Bos taurus UHRF2 RING-type E3 ubiquitin transferase [F1MFX7]

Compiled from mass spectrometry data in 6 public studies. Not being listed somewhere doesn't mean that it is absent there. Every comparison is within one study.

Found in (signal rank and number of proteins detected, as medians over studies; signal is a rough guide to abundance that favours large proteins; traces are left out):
• 4-6 cell embryo: rank 60 of 1600 (1 study)
• 8-12 cell embryo: rank 66 of 1600 (1 study)
• embryo: rank 89 of 1700 (1 study)
• oocytes: rank 75 of 700 (2 studies, 45 to 100)
• blastocyst: rank 190 of 2200 (2 studies, 160 to 210)

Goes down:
• conventional differentiation medium vs undifferentiated myoblasts in myoblast medium [primary bovine myoblast lines derived from skeletal muscle and expanded in culture]: 2.8× (n=2)